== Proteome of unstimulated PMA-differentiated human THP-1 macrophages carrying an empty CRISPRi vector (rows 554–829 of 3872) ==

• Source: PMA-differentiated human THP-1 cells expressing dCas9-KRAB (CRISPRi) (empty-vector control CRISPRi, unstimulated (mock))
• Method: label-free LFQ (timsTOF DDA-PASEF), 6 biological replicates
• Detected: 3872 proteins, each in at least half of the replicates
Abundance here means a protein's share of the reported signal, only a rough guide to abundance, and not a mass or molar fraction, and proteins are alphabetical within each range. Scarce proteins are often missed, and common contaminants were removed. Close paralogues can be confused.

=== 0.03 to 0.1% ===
Aconitate hydratase, mitochondrial (ACO2); Long-chain-fatty-acid--CoA ligase 4 (ACSL4); Aspartyl/asparaginyl beta-hydroxylase (ASPH); V-type proton ATPase subunit G 1 (ATP6V1G1); Chromobox protein homolog 5 (CBX5); Eukaryotic translation initiation factor 2 subunit 3 (EIF2S3); Eukaryotic translation initiation factor 3 subunit B (EIF3B); Eukaryotic initiation factor 4A-III (EIF4A3); Eukaryotic translation initiation factor 6 (EIF6); Bifunctional glutamate/proline--tRNA ligase (EPRS1); Electron transfer flavoprotein subunit beta (ETFB); GrpE protein homolog 1, mitochondrial (GRPEL1); Heterochromatin protein 1-binding protein 3 (HP1BP3); Hippocalcin-like protein 1 (HPCAL1); LIM and senescent cell antigen-like-containing domain protein 1 (LIMS1/LIMS2); MARCKS-related protein (MARCKSL1); NAD-dependent malic enzyme, mitochondrial (ME2); Matrix metalloproteinase-14 (MMP14); Protein Niban 2 (NIBAN2); NAD(P) transhydrogenase, mitochondrial (NNT); Nucleobindin-1 (NUCB1); Nuclear pore complex protein Nup205 (NUP205); Proliferation-associated protein 2G4 (PA2G4); Polyadenylate-binding protein 1 (PABPC1/PABPC3); Serine/threonine-protein kinase PAK 2 (PAK2); Platelet endothelial cell adhesion molecule (PECAM1); Plectin (PLEC); Proteasome subunit alpha type-1 (PSMA1); Proteasome subunit beta type-8 (PSMB8); Receptor-type tyrosine-protein phosphatase C (PTPRC).
Poly(U)-binding-splicing factor PUF60 (PUF60); Ras-related protein Rab-10 (RAB10); Ras-related protein Rab-1B (RAB1B); RNA-binding protein 39 (RBM39); Reticulocalbin-1 (RCN1); Ribonuclease T2 (RNASET2); Sideroflexin-3 (SFXN3); SLAM family member 8 (SLAMF8); Solute carrier family 26 member 6 (SLC26A6); SRA stem-loop-interacting RNA-binding protein, mitochondrial (SLIRP); NHP2-like protein 1 (SNU13); Signal recognition particle receptor subunit alpha (SRPRA); Lupus La protein (SSB); Stomatin (STOM); Stomatin-like protein 2, mitochondrial (STOML2); Succinate--CoA ligase [ADP/GDP-forming] subunit alpha, mitochondrial (SUCLG1); Very-long-chain enoyl-CoA reductase (TECR); Transmembrane emp24 domain-containing protein 7 (TMED7); Transmembrane emp24 domain-containing protein 9 (TMED9); Torsin-1A-interacting protein 1 (TOR1AIP1); Heat shock protein 75 kDa, mitochondrial (TRAP1); Tubulin alpha-1A chain (TUBA1A/TUBA3D/TUBA3C/…); Vinculin (VCL); Zinc finger protein 142 (ZNF142).

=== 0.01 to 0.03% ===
3-ketoacyl-CoA thiolase, mitochondrial (ACAA2); Acyl-coenzyme A thioesterase 1 (ACOT1/ACOT2); Peroxisomal acyl-coenzyme A oxidase 1 (ACOX1); Alcohol dehydrogenase class-3 (ADH5); Activator of 90 kDa heat shock protein ATPase homolog 1 (AHSA1); Apoptosis-inducing factor 1, mitochondrial (AIFM1); Acidic leucine-rich nuclear phosphoprotein 32 family member A (ANP32A); AP-2 complex subunit alpha-1 (AP2A1); AP-2 complex subunit alpha-2 (AP2A2); AP-2 complex subunit beta (AP2B1); AP-2 complex subunit mu (AP2M1); Coatomer subunit delta (ARCN1); ADP-ribosylation factor-like protein 6-interacting protein 1 (ARL6IP1); Bifunctional purine biosynthesis protein ATIC (ATIC); Sodium/potassium-transporting ATPase subunit beta-3 (ATP1B3); ATP synthase F(0) complex subunit f, mitochondrial (ATP5MF); ATP synthase peripheral stalk subunit F6, mitochondrial (ATP5PF); V-type proton ATPase subunit d 1 (ATP6V0D1).
V-type proton ATPase catalytic subunit A (ATP6V1A); V-type proton ATPase subunit E 1 (ATP6V1E1); Transcription factor BTF3 homolog 4 (BTF3L4); Calpain-2 catalytic subunit (CAPN2); Caprin-1 (CAPRIN1); F-actin-capping protein subunit alpha-2 (CAPZA2); CD276 antigen (CD276); CD9 antigen (CD9); Hsp90 co-chaperone Cdc37 (CDC37); Protein CDV3 homolog (CDV3); CUGBP Elav-like family member 2 (CELF2); MICOS complex subunit MIC19 (CHCHD3); Chromodomain-helicase-DNA-binding protein 4 (CHD4); Chloride intracellular channel protein 4 (CLIC4); Clathrin light chain A (CLTA); Clathrin light chain B (CLTB); Coatomer subunit beta (COPB1); Coatomer subunit beta' (COPB2).
Coatomer subunit epsilon (COPE); Coatomer subunit gamma-1 (COPG1); Coatomer subunit zeta-1 (COPZ1); Cytochrome c oxidase copper chaperone (COX17); Cytochrome c oxidase subunit 6B1 (COX6B1); Cleavage and polyadenylation specificity factor subunit 6 (CPSF6); Carnitine O-palmitoyltransferase 2, mitochondrial (CPT2); Cysteine and glycine-rich protein 1 (CSRP1); Catenin delta-1 (CTNND1); Protein CutA (CUTA); Cytochrome c (CYCS); CYFIP-related Rac1 interactor B (CYRIB); Dolichyl-diphosphooligosaccharide--protein glycosyltransferase subunit DAD1 (DAD1); D-dopachrome decarboxylase (DDT/DDTL); Dihydrolipoyllysine-residue succinyltransferase component of 2-oxoglutarate dehydrogenase complex, mitochondrial (DLST); DnaJ homolog subfamily A member 1 (DNAJA1); DnaJ homolog subfamily C member 3 (DNAJC3); Dedicator of cytokinesis protein 10 (DOCK10).
Eukaryotic translation initiation factor 2 subunit 1 (EIF2S1); Eukaryotic translation initiation factor 3 subunit C (EIF3C/EIF3CL); Eukaryotic translation initiation factor 3 subunit F (EIF3F); Elongin-C (ELOC); Echinoderm microtubule-associated protein-like 4 (EML4); Band 4.1-like protein 2 (EPB41L2); Epidermal growth factor receptor substrate 15 (EPS15); Endoplasmic reticulum aminopeptidase 1 (ERAP1); Protein FAM3C (FAM3C); High affinity immunoglobulin epsilon receptor subunit gamma (FCER1G); Squalene synthase (FDFT1); Peptidyl-prolyl cis-trans isomerase FKBP8 (FKBP8); Far upstream element-binding protein 1 (FUBP1); Far upstream element-binding protein 3 (FUBP3); Glucose-6-phosphate 1-dehydrogenase (G6PD); Cyclin-G-associated kinase (GAK); Glutamine amidotransferase-like class 1 domain-containing protein 3, mitochondrial (GATD3); Elongation factor G, mitochondrial (GFM1).
Golgi-associated plant pathogenesis-related protein 1 (GLIPR2); Glutaminase kidney isoform, mitochondrial (GLS); GMP synthase [glutamine-hydrolyzing] (GMPS); Guanine nucleotide-binding protein G(i) subunit alpha-3 (GNAI3); Glutathione reductase, mitochondrial (GSR); Histone H1.0 (H1-0); Histone deacetylase 1 (HDAC1); HLA class I histocompatibility antigen, B alpha chain (HLA-B); High mobility group protein B2 (HMGB2); Heterogeneous nuclear ribonucleoprotein H2 (HNRNPH2); Heparan sulfate 2-O-sulfotransferase 1 (HS2ST1); Isoleucine--tRNA ligase, mitochondrial (IARS2); Intercellular adhesion molecule 1 (ICAM1); Interleukin-1 beta (IL1B); Importin-5 (IPO5); Ragulator complex protein LAMTOR1 (LAMTOR1); Ragulator complex protein LAMTOR3 (LAMTOR3); Lamin-B2 (LMNB2).
Lon protease homolog, mitochondrial (LONP1); Lipoprotein lipase (LPL); U6 snRNA-associated Sm-like protein LSm2 (LSM2); Leukotriene A-4 hydrolase (LTA4H); Acyl-protein thioesterase 1 (LYPLA1); Microtubule-associated protein RP/EB family member 1 (MAPRE1); Muscleblind-like protein 1 (MBNL1); Microsomal glutathione S-transferase 2 (MGST2); Large ribosomal subunit protein bL12m (MRPL12); Large ribosomal subunit protein mL62 (MRPL58); Cytochrome c oxidase subunit 2 (MT-CO2); Bifunctional methylenetetrahydrofolate dehydrogenase/cyclohydrolase, mitochondrial (MTHFD2); Unconventional myosin-VI (MYO6); N-acetylneuraminate-9-phosphate synthase (NANS); Nuclear autoantigenic sperm protein (NASP); Cytochrome c oxidase subunit NDUFA4 (NDUFA4); Acyl carrier protein, mitochondrial (NDUFAB1); NADH dehydrogenase [ubiquinone] 1 beta subcomplex subunit 9 (NDUFB9).
NADH dehydrogenase [ubiquinone] iron-sulfur protein 2, mitochondrial (NDUFS2); Nestin (NES); Nucleolar protein 6 (NOL6); BOS complex subunit NOMO2 (NOMO2/NOMO3); Nucleolar protein 56 (NOP56); Nucleolar protein 58 (NOP58); Neuroplastin (NPTN); Neuropilin-1 (NRP1); Vesicle-fusing ATPase (NSF); RNA cytosine C(5)-methyltransferase NSUN2 (NSUN2); Cleavage and polyadenylation specificity factor subunit 5 (NUDT21); ADP-sugar pyrophosphatase (NUDT5); OCIA domain-containing protein 1 (OCIAD1); Obg-like ATPase 1 (OLA1); Prolyl 4-hydroxylase subunit alpha-1 (P4HA1); Polyadenylate-binding protein 2 (PABPN1); Bifunctional phosphoribosylaminoimidazole carboxylase/phosphoribosylaminoimidazole succinocarboxamide synthetase (PAICS); Programmed cell death protein 6 (PDCD6).
ATP-dependent 6-phosphofructokinase, platelet type (PFKP); Phosphopentomutase (PGM2); Membrane-associated progesterone receptor component 1 (PGRMC1); Membrane-associated progesterone receptor component 2 (PGRMC2); Pleckstrin homology domain-containing family O member 2 (PLEKHO2); Proteolipid protein 2 (PLP2); Inorganic pyrophosphatase 2, mitochondrial (PPA2); Protein phosphatase 1 regulatory subunit 12A (PPP1R12A); Serine/threonine-protein phosphatase 2A catalytic subunit beta isoform (PPP2CB); Peroxiredoxin-2 (PRDX2); Peroxiredoxin-5, mitochondrial (PRDX5); Protein arginine N-methyltransferase 1 (PRMT1); Ribose-phosphate pyrophosphokinase 1 (PRPS1); Proteasome subunit beta type-2 (PSMB2); Proteasome subunit beta type-3 (PSMB3); Proteasome subunit beta type-6 (PSMB6); 26S proteasome regulatory subunit 4 (PSMC1); 26S proteasome regulatory subunit 7 (PSMC2).
26S proteasome regulatory subunit 6A (PSMC3); 26S proteasome regulatory subunit 8 (PSMC5); 26S proteasome non-ATPase regulatory subunit 1 (PSMD1); 26S proteasome non-ATPase regulatory subunit 11 (PSMD11); 26S proteasome non-ATPase regulatory subunit 14 (PSMD14); 26S proteasome non-ATPase regulatory subunit 2 (PSMD2); 26S proteasome non-ATPase regulatory subunit 3 (PSMD3); 26S proteasome non-ATPase regulatory subunit 6 (PSMD6); Proteasome activator complex subunit 1 (PSME1); Paraspeckle component 1 (PSPC1); Ras-related protein Rab-31 (RAB31); RNA-binding protein 26 (RBM26); RNA-binding protein 8A (RBM8A); Regulator of chromosome condensation (RCC1); Regulator of microtubule dynamics protein 1 (RMDN1); Aminopeptidase B (RNPEP); RNA-binding protein with serine-rich domain 1 (RNPS1); Large ribosomal subunit protein eL15 (RPL15).
Regulation of nuclear pre-mRNA domain-containing protein 1B (RPRD1B); Small ribosomal subunit protein uS14 (RPS29); Small ribosomal subunit protein uS4 (RPS9); RuvB-like 1 (RUVBL1); RuvB-like 2 (RUVBL2); SAP domain-containing ribonucleoprotein (SARNP); Secretory carrier-associated membrane protein 2 (SCAMP2); Secretory carrier-associated membrane protein 3 (SCAMP3); Syntenin-1 (SDCBP); Succinate dehydrogenase [ubiquinone] flavoprotein subunit, mitochondrial (SDHA); Septin-2 (SEPTIN2); Splicing factor 3B subunit 3 (SF3B3); Mitochondrial 2-oxoglutarate/malate carrier protein (SLC25A11); Mitochondrial adenyl nucleotide antiporter SLC25A24 (SLC25A24); Zinc transporter 7 (SLC30A7); Amino acid transporter heavy chain SLC3A2 (SLC3A2); U5 small nuclear ribonucleoprotein 200 kDa helicase (SNRNP200); U1 small nuclear ribonucleoprotein A (SNRPA).
U2 small nuclear ribonucleoprotein A' (SNRPA1); U1 small nuclear ribonucleoprotein C (SNRPC); Small nuclear ribonucleoprotein G (SNRPG/SNRPGP15); Signal recognition particle receptor subunit beta (SRPRB); Translocon-associated protein subunit alpha (SSR1); FACT complex subunit SSRP1 (SSRP1); Dolichyl-diphosphooligosaccharide--protein glycosyltransferase subunit STT3A (STT3A); Syntaxin-12 (STX12); Succinate--CoA ligase [ADP-forming] subunit beta, mitochondrial (SUCLA2); FACT complex subunit SPT16 (SUPT16H); Tapasin (TAPBP); TAR DNA-binding protein 43 (TARDBP); Tubulin-specific chaperone A (TBCA); Transforming growth factor beta-1 proprotein (TGFB1); Mitochondrial import inner membrane translocase subunit Tim13 (TIMM13); Metalloproteinase inhibitor 1 (TIMP1); Transmembrane 9 superfamily member 3 (TM9SF3); Transmembrane emp24 domain-containing protein 2 (TMED2).
Transmembrane protein 33 (TMEM33); Transmembrane protein 43 (TMEM43); Thiol S-methyltransferase TMT1B (TMT1B); Tensin-3 (TNS3); Mitochondrial import receptor subunit TOM22 homolog (TOMM22); Mitochondrial import receptor subunit TOM40 homolog (TOMM40); Tripeptidyl-peptidase 2 (TPP2); Transformer-2 protein homolog alpha (TRA2A); Tuberin (TSC2); TSC22 domain family protein 1 (TSC22D1); Thioredoxin-like protein 1 (TXNL1); TYRO protein tyrosine kinase-binding protein (TYROBP); Ubiquitin-conjugating enzyme E2 L3 (UBE2L3); Ubiquitin-conjugating enzyme E2 N (UBE2N/UBE2NL); Ubiquitin-conjugating enzyme E2 variant 1 (UBE2V1); UDP-glucose:glycoprotein glucosyltransferase 1 (UGGT1); Cytochrome b-c1 complex subunit Rieske, mitochondrial (UQCRFS1/UQCRFS1P1); Ubiquitin carboxyl-terminal hydrolase 39 (USP39).
Valine--tRNA ligase (VARS1); Tryptophan--tRNA ligase, cytoplasmic (WARS1); WD repeat- and FYVE domain-containing protein 4 (WDFY4); 5'-3' exoribonuclease 2 (XRN2); 14-3-3 protein eta (YWHAH); Zinc finger protein 10 (ZNF10).